**Sodium/potassium-transporting ATPase subunit alpha (atp1a1b), Danio rerio**

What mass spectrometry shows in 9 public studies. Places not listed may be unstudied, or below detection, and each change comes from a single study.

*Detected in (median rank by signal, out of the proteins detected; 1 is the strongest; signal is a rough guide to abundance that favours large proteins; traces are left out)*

* tectum and habenula [no. 14 of 720 (1 study)]
* medulla oblongata [no. 20 of 580 (1 study)]
* telencephalon [no. 29 of 700 (1 study)]
* sperm [no. 88 of 4700 (1 study)]
* larva [no. 200 of 3700 (2 studies, 180 to 230)]
* eye [no. 280 of 1700 (2 studies, 220 to 350)]
* larval trunk [no. 1500 of 5700 (1 study)]
* embryo [no. 840 of 1500 (1 study)]

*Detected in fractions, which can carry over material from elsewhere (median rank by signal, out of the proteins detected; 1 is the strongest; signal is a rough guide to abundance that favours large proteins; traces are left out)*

* retina photoreceptors, outer segments [no. 70 of 1000 (1 study)]
* brain, myelin [no. 93 of 480 (1 study)]